# TUBG1 (Tubulin gamma chain), Gallus gallus

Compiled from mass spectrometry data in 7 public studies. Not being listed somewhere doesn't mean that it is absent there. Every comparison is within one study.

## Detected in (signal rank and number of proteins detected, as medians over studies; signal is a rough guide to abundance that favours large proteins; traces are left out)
- chondrogenic micromass culture  rank 1000 of 5900 (1 study)
- DT40 cells  rank 1300 of 5100 (2 studies, 770 to 1800)
- midbrain  rank 1600 of 5800 (1 study)
- brain  rank 1900 of 6300 (1 study)
- bursa of Fabricius (Gallus gallus with Reticuloendotheliosis virus)  rank 2600 of 5600 (1 study)
- liver  rank 2800 of 5300 (1 study)

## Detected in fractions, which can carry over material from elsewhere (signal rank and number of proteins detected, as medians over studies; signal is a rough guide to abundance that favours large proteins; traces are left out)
- DT40 cells, chromatin  rank 860 of 4200 (1 study)

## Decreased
- day 15 vs day 1 of chondrogenic culture — chondrogenic micromass cultures from chicken embryonic limb bud chondroprogenitor cells — 2× (n=3)
- day 6 vs day 1 of chondrogenic culture — chondrogenic micromass cultures from chicken embryonic limb bud chondroprogenitor cells — 1.8× (n=3)

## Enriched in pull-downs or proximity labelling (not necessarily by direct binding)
- anti-GFP pull-down of PCM1-GFP vs IgG control pull-down, in CEP152 knockout cells — pull-downs of centriolar satellites from sucrose gradient fractions of chicken CEP152 knockout DT40 cells expressing PCM1-GFP — 38× (n=3)